## Obg-like ATPase 1 (Ola1), Mus musculus [Q9CZ30] (entries 1 to 228 of 456)

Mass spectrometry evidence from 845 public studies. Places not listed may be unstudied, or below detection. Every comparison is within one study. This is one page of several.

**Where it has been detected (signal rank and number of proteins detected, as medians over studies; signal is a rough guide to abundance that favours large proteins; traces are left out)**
- embryo head  no. 270 of 7400 (1 study)
- Pfa1 cells  no. 200 of 4100 (1 study)
- Hoxb8 progenitor cells  no. 220 of 4800 (1 study)
- B16 cells  no. 260 of 5600 (1 study)
- lung fibroblasts  no. 290 of 7100 (1 study)
- lens fiber cells  no. 170 of 2300 (1 study)
- Th2 cells  no. 310 of 7200 (2 studies, 180 to 440)
- midbrain  no. 270 of 5100 (1 study)
- LLC cells  no. 290 of 5500 (1 study)
- LM3 cells  no. 320 of 5800 (1 study)
- rectus femoris muscle  no. 220 of 2700 (1 study)
- lymph node T cells  no. 370 of 7000 (1 study)
- Hoxb8-derived neutrophils  no. 280 of 3900 (1 study)
- small cell lung cancer cells  no. 350 of 5700 (1 study)
- reticulocytes  no. 210 of 2000 (1 study)
- iKras PDAC cells  no. 360 of 5100 (1 study)
- pancreas  no. 360 of 4800 (4 studies, 140 to 470)
- diaphragm  no. 410 of 6100 (1 study)
- quadriceps muscle  no. 300 of 3100 (3 studies, 200 to 490)
- embryonic cerebral cortex  no. 420 of 6200 (2 studies, 180 to 660)
- blood progenitor cells  no. 490 of 8300 (1 study)
- peripheral nerve  no. 300 of 2900 (1 study)
- Ba/F3 cells  no. 390 of 4900 (3 studies, 310 to 390)
- tenocytes  no. 440 of 6200 (1 study)
- pluripotent stem cells  no. 470 of 7000 (1 study)
- prefrontal cortex  no. 420 of 5600 (4 studies, 300 to 800)
- lung adenocarcinoma cells  no. 420 of 5500 (1 study)
- mast cells  no. 460 of 6600 (1 study)
- CT26 cells  no. 270 of 2100 (1 study)
- pancreatic cancer organoids  no. 420 of 5100 (1 study)
- neuroblastoma tumor  no. 540 of 8200 (2 studies, 440 to 640)
- E0771 cells  no. 470 of 6000 (1 study)
- muscle  no. 370 of 3500 (3 studies, 250 to 380)
- AML cells  no. 470 of 5600 (1 study)
- extensor digitorum longus muscle  no. 370 of 3400 (2 studies, 280 to 460)
- cultured hippocampal neurons  no. 440 of 4400 (1 study)
- hippocampal neurons  no. 570 of 7300 (2 studies, 420 to 710)
- B16-F10 cells  no. 570 of 7400 (1 study)
- ventral tegmental area  no. 380 of 3200 (1 study)
- neocortex  no. 480 of 5100 (1 study)
- forebrain  no. 460 of 4700 (2 studies)
- hippocampal graft (Homo sapiens with Mus musculus)  no. 600 of 7600 (1 study)
- bone marrow  no. 460 of 4400 (4 studies, 340 to 880)
- CLU177 cells  no. 450 of 4100 (1 study)
- IMG microglial cells  no. 610 of 7700 (2 studies, 540 to 690)
- posterior presomitic mesoderm  no. 600 of 7400 (1 study)
- skin fibroblasts  no. 520 of 5400 (1 study)
- NIH-3T3 cells  no. 470 of 4300 (9 studies, middle half 360 to 710)
- embryonic stem cells  no. 500 of 4900 (26 studies, middle half 360 to 700)
- dorsal root ganglion  no. 640 of 7900 (3 studies, 500 to 990)
- activated B cells  no. 640 of 7800 (2 studies, 620 to 660)
- cortical cultures  no. 480 of 4200 (1 study)
- head  no. 560 of 5800 (1 study)
- C2C12 myoblasts  no. 310 of 1700 (1 study)
- spinal cord neural stem cells  no. 540 of 5400 (1 study)
- gastruloids  no. 530 of 5000 (1 study)
- Pfa1 embryonic fibroblasts  no. 330 of 1900 (1 study)
- BV-2 cells  no. 590 of 6000 (5 studies, 310 to 670)
- skeletal muscle  no. 430 of 3200 (17 studies, middle half 360 to 500)
- N9 microglia  no. 610 of 6300 (1 study)
- cortico-hippocampal neurons  no. 470 of 3800 (1 study)
- thymus  no. 680 of 7800 (3 studies, 550 to 1000)
- MEF cells  no. 550 of 5100 (1 study)
- neural stem cells  no. 460 of 3600 (4 studies, 240 to 1100)
- cortical neurons  no. 560 of 5200 (8 studies, middle half 510 to 620)
- bEnd.3 cells  no. 570 of 5300 (2 studies, 470 to 670)
- Hoxb8-derived macrophages  no. 560 of 5100 (2 studies, 410 to 710)
- primary neurons  no. 550 of 5000 (2 studies, 460 to 650)
- sciatic nerve  no. 580 of 5500 (6 studies, 400 to 870)
- neural progenitor cells  no. 530 of 4600 (2 studies, 500 to 570)
- submandibular gland  no. 490 of 3900 (1 study)
- immortalized bone marrow-derived macrophages  no. 530 of 4400 (5 studies, 360 to 590)
- Paneth cells (Mus musculus with Salmonella enterica)  no. 540 of 4600 (1 study)
- spermatocytes  no. 660 of 7000 (1 study)
- embryonic fibroblasts  no. 560 of 5000 (25 studies, middle half 520 to 940)
- triceps brachii muscle  no. 360 of 2000 (1 study)
- hepatoma cells  no. 740 of 8600 (1 study)
- striatum  no. 550 of 4700 (11 studies, middle half 490 to 750)
- somites  no. 700 of 7500 (1 study)
- hippocampal CA pyramidal cell layer  no. 500 of 3800 (1 study)
- large intestine  no. 690 of 7300 (1 study)
- small mesenteric artery  no. 270 of 1100 (1 study)
- activated splenocytes  no. 580 of 5000 (1 study)
- bone marrow inflammatory monocytes  no. 670 of 6700 (1 study)
- retinal progenitor cells  no. 570 of 4700 (1 study)
- dentate gyrus granule cell layer  no. 500 of 3700 (1 study)
- lens  no. 460 of 3100 (2 studies, 440 to 470)
- Paneth cells  no. 560 of 4600 (1 study)
- anterior presomitic mesoderm  no. 720 of 7500 (1 study)
- frontal cortex  no. 540 of 4200 (3 studies, 530 to 870)
- C2C12 cells  no. 660 of 6100 (2 studies, 620 to 700)
- spinal cord stem cell cultures  no. 590 of 4900 (1 study)
- cortical cultures (Mus musculus with Human alphaherpesvirus 1)  no. 540 of 4100 (1 study)
- MPC3 cells  no. 430 of 2500 (1 study)
- cortical neurons (Mus musculus with West Nile virus)  no. 590 of 4800 (1 study)
- late 2-cell embryo  no. 620 of 5200 (2 studies, 600 to 640)
- leukemia stem cells  no. 670 of 6100 (2 studies, 460 to 880)
- corpus callosum  no. 620 of 5100 (2 studies, 480 to 750)
- olfactory bulb  no. 530 of 3600 (3 studies, 480 to 2500)
- spinal cord  no. 510 of 3300 (5 studies, 210 to 760)
- hypothalamus  no. 560 of 3900 (9 studies, middle half 480 to 720)
- right atrium  no. 670 of 5500 (2 studies, 610 to 720)
- late 1-cell embryo  no. 660 of 5200 (2 studies, 580 to 730)
- preosteoclasts  no. 680 of 5600 (1 study)
- cardiac outflow tract  no. 720 of 6200 (1 study)
- left atrium  no. 660 of 5300 (2 studies, 590 to 730)
- testis  no. 680 of 5500 (8 studies, middle half 650 to 820)
- soleus muscle  no. 600 of 4200 (7 studies, 340 to 1000)
- RAW264.7 cells  no. 640 of 4900 (5 studies, 380 to 730)
- gastrocnemius muscle  no. 480 of 2700 (7 studies, 360 to 710)
- T cells  no. 730 of 6100 (3 studies, 460 to 940)
- left ventricle  no. 640 of 4700 (6 studies, 600 to 1200)
- hippocampus  no. 590 of 4100 (47 studies, middle half 510 to 730)
- hematopoietic stem cells  no. 660 of 5100 (2 studies, 640 to 690)
- macrophages  no. 690 of 5500 (2 studies, 580 to 810)
- ML-1 cells  no. 780 of 7000 (1 study)
- thalamus  no. 670 of 5200 (2 studies, 650 to 700)
- round spermatids  no. 740 of 6100 (2 studies, 500 to 980)
- CD8+ T cells  no. 760 of 6500 (15 studies, middle half 690 to 890)
- flexor digitorum brevis muscle  no. 390 of 1700 (1 study)
- fibroblasts  no. 760 of 6400 (2 studies, 720 to 800)
- MII oocytes  no. 690 of 5200 (3 studies, 680 to 1000)
- 3T3-L1 adipocytes  no. 520 of 3000 (1 study)
- forepaw  no. 560 of 3500 (1 study)
- KPK cells  no. 580 of 3700 (1 study)
- CD4+ T cells  no. 750 of 6100 (9 studies, middle half 580 to 980)
- AML12 cells  no. 610 of 4100 (3 studies, 470 to 840)
- gonadal adipose tissue  no. 770 of 6400 (1 study)
- colon (Mus musculus with Citrobacter rodentium)  no. 670 of 4700 (1 study)
- back skin  no. 580 of 3600 (1 study)
- cortical astrocytes  no. 790 of 6500 (1 study)
- middle cerebral artery  no. 320 of 1100 (1 study)
- right ventricle  no. 680 of 4800 (4 studies, 670 to 1300)
- fetal liver HSPCs  no. 610 of 3800 (1 study)
- intestinal organoids  no. 670 of 4600 (3 studies, 660 to 1200)
- hematopoietic progenitor cells  no. 820 of 6600 (1 study)
- Th17 cells  no. 680 of 4600 (2 studies, 490 to 870)
- neural retina  no. 800 of 6200 (2 studies, 610 to 980)
- activated T cells  no. 480 of 2300 (1 study)
- pancreatic cancer cells  no. 860 of 7100 (1 study)
- spleen  no. 810 of 6300 (12 studies, middle half 530 to 940)
- Neuro-2a cells  no. 740 of 5200 (4 studies, 290 to 910)
- brain  no. 680 of 4400 (47 studies, middle half 500 to 800)
- preCFU-E bone marrow progenitors  no. 680 of 4400 (1 study)
- primary myoblasts  no. 730 of 5000 (2 studies, 370 to 1100)
- T-cell blasts  no. 670 of 4100 (1 study)
- cerebral cortex  no. 710 of 4500 (15 studies, middle half 580 to 820)
- NSC-34 cells  no. 840 of 6300 (1 study)
- hippocampal slice culture  no. 440 of 1800 (1 study)
- paw skin  no. 880 of 6900 (2 studies, 870 to 890)
- brainstem  no. 750 of 5000 (2 studies, 700 to 790)
- cytotoxic T cells  no. 860 of 6600 (5 studies, 740 to 1000)
- spleen B cells  no. 820 of 5900 (2 studies, 760 to 890)
- reprogrammed hepatocytes  no. 660 of 3800 (1 study)
- visceral adipose tissue  no. 850 of 6300 (2 studies, 810 to 890)
- thoracic aorta  no. 950 of 7900 (1 study)
- small intestine  no. 770 of 5200 (3 studies, 400 to 860)
- J774A.1 cells  no. 830 of 5900 (1 study)
- muscle stem cells  no. 820 of 5900 (2 studies, 420 to 1200)
- adipose tissue  no. 870 of 6500 (1 study)
- Hepa 1-6 cells  no. 840 of 6100 (2 studies, 780 to 910)
- heart left ventricle  no. 550 of 2500 (8 studies, middle half 380 to 590)
- embryo  no. 800 of 5400 (2 studies, 590 to 1000)
- cecum  no. 710 of 4200 (1 study)
- pancreatic epithelial cells  no. 800 of 5400 (1 study)
- distal colon  no. 840 of 6000 (1 study)
- hepatocytes  no. 690 of 3900 (5 studies, 270 to 2700)
- pericytes  no. 780 of 5000 (1 study)
- subcutaneous adipose tissue  no. 870 of 6200 (2 studies)
- inhibitory forebrain neurons  no. 680 of 3800 (1 study)
- glomeruli  no. 1100 of 9700 (1 study)
- B cells  no. 870 of 6000 (3 studies, 450 to 1200)
- BMA3.1A7 cells  no. 840 of 5500 (1 study)
- bone marrow pro/pre-B cells  no. 730 of 4200 (1 study)
- CGR8 cells  no. 890 of 6000 (1 study)
- proximal colon  no. 890 of 5900 (1 study)
- preMegE bone marrow progenitors  no. 750 of 4200 (1 study)
- mammary tumor cells  no. 610 of 2800 (2 studies, 540 to 680)
- stomach  no. 1000 of 7700 (3 studies, 750 to 1100)
- subcutaneous white adipose tissue  no. 910 of 6100 (3 studies, 580 to 1500)
- brain interstitial fluid  no. 260 of 510 (1 study)
- cancer-associated fibroblasts  no. 870 of 5500 (1 study)
- forebrain excitatory neurons  no. 800 of 4700 (1 study)
- liver sinusoidal endothelial cells  no. 960 of 6500 (1 study)
- lineage-negative bone marrow cells  no. 750 of 4000 (1 study)
- pancreatic islets  no. 920 of 5900 (5 studies, 560 to 1100)
- spermatogonia  no. 930 of 5900 (2 studies, 860 to 1000)
- cultured microglia  no. 1000 of 7000 (1 study)
- sublingual gland  no. 760 of 3900 (1 study)
- NCU10K cells  no. 740 of 3600 (1 study)
- forearm bone  no. 990 of 6400 (1 study)
- muscle satellite cells  no. 640 of 2700 (1 study)
- naive CD4+ T cells  no. 690 of 3100 (3 studies, 670 to 1200)
- femur  no. 990 of 6200 (1 study)
- MutuDC cells  no. 1000 of 6400 (1 study)
- immortalized macrophages  no. 730 of 3400 (2 studies, 510 to 960)
- ovary  no. 1000 of 6900 (2 studies, 980 to 1100)
- Hoxb8-FL cells  no. 640 of 2600 (1 study)
- heart infarct border zone  no. 680 of 2900 (1 study)
- GT1-7 cells  no. 770 of 3700 (1 study)
- podocytes  no. 940 of 5500 (2 studies, 500 to 1400)
- alveolar macrophages  no. 810 of 4000 (1 study)
- mIMCD-3 cells  no. 910 of 5100 (2 studies, 770 to 1000)
- heart  no. 750 of 3400 (35 studies, middle half 620 to 930)
- natural killer cells  no. 870 of 4600 (2 studies, 830 to 910)
- kidney medullary cells  no. 840 of 4200 (1 study)
- mixed forebrain culture  no. 760 of 3300 (1 study)
- peritoneal mast cells  no. 900 of 4700 (1 study)
- bone marrow neutrophils  no. 840 of 4000 (3 studies, 780 to 1200)
- pelvis  no. 1000 of 6100 (1 study)
- epididymal white adipose tissue  no. 920 of 4800 (5 studies, 330 to 1900)
- intestinal juice  no. 250 of 360 (1 study)
- jejunum  no. 980 of 5400 (3 studies, 720 to 2800)
- intestine  no. 1200 of 7600 (3 studies, 1100 to 2000)
- bone marrow monocytes  no. 870 of 4100 (1 study)
- germinal vesicle oocytes  no. 840 of 3800 (2 studies, 740 to 940)
- liver  no. 950 of 4800 (91 studies, middle half 730 to 1100)
- lung tumor  no. 970 of 5000 (2 studies, 890 to 1100)
- saliva  no. 720 of 2700 (1 study)
- cortex  no. 800 of 3400 (4 studies, 660 to 1100)
- nucleus accumbens  no. 570 of 1700 (4 studies, 390 to 710)
- cerebellum  no. 840 of 3600 (11 studies, middle half 610 to 890)
- motor cortex  no. 640 of 2100 (1 study)
- bone marrow stromal cells  no. 400 of 800 (1 study)
- medial prefrontal cortex  no. 690 of 2400 (1 study)
- colon  no. 820 of 3300 (12 studies, middle half 720 to 960)
- tibialis anterior muscle  no. 630 of 1900 (4 studies, 460 to 770)
- blastocyst  no. 940 of 4300 (4 studies, 530 to 1200)